**Zea mays A2T1W7, Aldose reductase**

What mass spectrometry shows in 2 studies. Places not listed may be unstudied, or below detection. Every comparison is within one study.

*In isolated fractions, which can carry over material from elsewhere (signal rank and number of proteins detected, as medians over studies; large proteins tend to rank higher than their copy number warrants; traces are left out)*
  root apoplast, apoplastic fluid; #130 of 1200 (1 study)
  leaf, depleted of abundant proteins; #430 of 2100 (1 study)

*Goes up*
  drought (10 days) vs well-watered, in inbred B73 [RuBisCO-depleted leaf extracts of maize inbred B73]: 2× (n=3)